PSMD13 (26S proteasome non-ATPase regulatory subunit 13), Gallus gallus

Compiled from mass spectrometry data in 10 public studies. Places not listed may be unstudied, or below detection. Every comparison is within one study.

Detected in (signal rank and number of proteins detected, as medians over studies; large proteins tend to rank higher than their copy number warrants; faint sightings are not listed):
* DF-1 cells | no. 210 of 2800 (1 study)
* DT40 cells | no. 290 of 5100 (2 studies, 210 to 360)
* DF-1 cells (Gallus gallus with Infectious bursal disease virus) | no. 230 of 2900 (1 study)
* brain | no. 570 of 6300 (1 study)
* midbrain | no. 640 of 5800 (1 study)
* upper beak epithelium | no. 410 of 1500 (1 study)
* egg tooth | no. 410 of 1400 (1 study)
* liver | no. 1100 of 5300 (1 study)
* embryonic fibroblasts | no. 770 of 2300 (1 study)
* breast muscle | no. 590 of 1300 (1 study)
* bursa of Fabricius (Gallus gallus with Reticuloendotheliosis virus) | no. 1900 of 5600 (1 study)

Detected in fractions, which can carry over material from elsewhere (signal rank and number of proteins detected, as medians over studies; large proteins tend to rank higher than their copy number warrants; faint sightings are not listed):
* DT40 cells, chromatin | no. 1200 of 4200 (1 study)